## DMKN, Dermokine in Homo sapiens

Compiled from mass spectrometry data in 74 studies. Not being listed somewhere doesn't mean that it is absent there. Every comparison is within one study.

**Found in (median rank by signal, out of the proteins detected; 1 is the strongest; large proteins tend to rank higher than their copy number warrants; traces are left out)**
* epidermis of skin equivalent; no. 150 of 3700 (1 study)
* sweat; no. 90 of 920 (2 studies, 87 to 94)
* skin epidermis; no. 53 of 240 (1 study)
* epidermis; no. 140 of 1400 (4 studies, 36 to 570)
* stratum corneum; no. 270 of 1800 (2 studies, 45 to 490)
* organotypic epidermis; no. 740 of 6700 (1 study)
* skin; no. 400 of 1700 (13 studies, middle half 240 to 640)
* buccal epithelial cells; no. 200 of 440 (1 study)
* skin organoid epidermis; no. 820 of 7100 (1 study)
* outer foreskin; no. 300 of 600 (1 study)
* blood plasma; no. 330 of 740 (2 studies, 210 to 440)
* melanoma; no. 990 of 6100 (2 studies, 530 to 1400)
* urine; no. 540 of 1700 (6 studies, 320 to 780)
* endometrial organoids; no. 430 of 1100 (1 study)
* inner foreskin; no. 340 of 580 (1 study)
* head and neck squamous cell carcinoma tumor; no. 1400 of 9200 (1 study)
* uterine fluid; no. 800 of 2400 (1 study)
* gingiva; no. 650 of 1400 (1 study)
* gingival crevicular fluid (Homo sapiens with microbial community); no. 880 of 2500 (1 study)
* bronchial epithelial cells; no. 1400 of 5500 (1 study)
* esophageal epithelium; no. 1000 of 2500 (1 study)
* dermal interstitial fluid; no. 790 of 1300 (1 study)
* anus; no. 1100 of 2600 (1 study)
* maternal-fetal contact region; no. 770 of 1200 (1 study)
* epithelium overlying fibroblastic foci; no. 1100 of 2500 (1 study)
* small airway; no. 1200 of 2600 (1 study)
* naive B cells; no. 1100 of 1800 (1 study)
* alveoli; no. 950 of 1400 (1 study)
* tumor interstitial fluid; no. 1200 of 2200 (1 study)
* bronchial epithelial cells (Homo sapiens with Severe acute respiratory syndrome-related coronavirus); no. 2200 of 5400 (1 study)
* bronchoalveolar lavage fluid; no. 1400 of 2000 (1 study)
* esophagus; no. 2200 of 4600 (4 studies, 1400 to 3900)
* left ventricle myocardium; no. 1800 of 2800 (1 study)
* soleus muscle; no. 3000 of 5800 (1 study)
* N/TERT-1 keratinocytes; no. 3400 of 6900 (1 study)
* bronchial epithelial cells (Homo sapiens with Severe acute respiratory syndrome coronavirus 2); no. 3100 of 5400 (1 study)
* transplanted colon organoids; no. 3500 of 6700 (1 study)
* bone marrow plasma cells; no. 2700 of 3900 (1 study)
* oral squamous cell carcinoma; no. 3100 of 4600 (1 study)
* colon organoids; no. 5100 of 7500 (1 study)

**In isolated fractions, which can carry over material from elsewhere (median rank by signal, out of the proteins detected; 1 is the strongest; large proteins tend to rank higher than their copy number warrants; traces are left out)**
* HBEC34-KT cells, culture medium; no. 160 of 5000 (1 study)
* skin, amyloid fibril extract; no. 200 of 1900 (1 study)
* wound fluid, peptide fraction (<30 kDa filtrate); no. 180 of 840 (1 study)
* colorectal cancer organoids, culture medium; no. 500 of 3700 (1 study)
* blood plasma, depleted of abundant proteins; no. 440 of 2200 (1 study)
* N/TERT keratinocytes, cell surface; no. 670 of 2800 (1 study)

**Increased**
* conditioned medium of human adipocytes differentiated in culture from adipose-derived stem cells; HSL siRNA knockdown vs control GFP siRNA: 2.1× (n=8)
* extracellular vesicles isolated from human amniotic fluid; term vs second trimester gestation: 2.2× (n=6)
* primary normal human bronchial epithelial cells (NHBE) grown in culture; DZNep vs vehicle, mock-infected: 1.7× (n=6)
* primary normal human bronchial epithelial cells (NHBE) grown in culture; DZNep vs vehicle, SARS-CoV infected: 3.2× (n=6)
* primary normal human bronchial epithelial cells (NHBE) grown in culture; DZNep vs vehicle, SARS-CoV-2 infected: 3.4× (n=6)
* normal human dermal fibroblasts cultured in vitro; conversion into adipocyte-like cells vs non-converted fibroblasts: quantified only in Adipocyte-like (n=6)
* pan-cytokeratin-positive keratinocytes laser-microdissected from FFPE skin biopsies of people; toxic epidermal necrolysis vs healthy skin: 3× (n=5)
* human JMSU1 bladder cancer cells; erdafitinib-resistant vs parental: quantified only in resistant (n=3)
* urine of adult people; CKD stage 3 vs healthy controls: 24× (n=6)
* urine of adult people; CKD stage 5 vs healthy controls: 74× (n=6)
* urine of adult people; CKD stage 5 vs CKD stage 1: 17× (n=9)

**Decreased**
* human A431 epidermoid carcinoma cells; gefitinib (48 h) vs untreated, both with BCL6 siRNA: 1.8× (n=3)
* albumin-depleted amniotic fluid from pregnant women; about 31-33 weeks vs about 26 weeks of gestation: 2.4× (n=7)
* primary normal human bronchial epithelial cells (NHBE) grown in culture; SARS-CoV infection vs mock, both vehicle-treated: 2.1× (n=6)
* primary normal human bronchial epithelial cells (NHBE) grown in culture; SARS-CoV-2 infection vs mock, both vehicle-treated: 4.2× (n=6)
* human NCI-H1944 lung adenocarcinoma cells; IFN-γ (24 h) vs no IFN-γ, both with PTP4A1 siRNA: 1.6× (n=3)
* human SW1222 colorectal cancer cells; hypoxia vs normoxia, both at pH 6.4: 2.1× (n=3)

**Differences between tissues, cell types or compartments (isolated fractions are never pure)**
* Homo sapiens; PC3 vs 22RV1 cells, both vehicle controls in full medium: 8× lower (n=2)